**CLTC Clathrin heavy chain in Oryctolagus cuniculus**

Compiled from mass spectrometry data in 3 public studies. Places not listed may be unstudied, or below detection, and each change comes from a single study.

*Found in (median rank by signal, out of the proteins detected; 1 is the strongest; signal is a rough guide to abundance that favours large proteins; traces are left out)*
  heart left ventricle | #180 of 4300 (1 study)
  seminal plasma | #110 of 460 (1 study)

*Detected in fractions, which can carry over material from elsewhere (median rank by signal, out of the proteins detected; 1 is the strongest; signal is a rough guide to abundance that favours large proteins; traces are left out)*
  brain, extracellular vesicles | #3 of 1600 (1 study)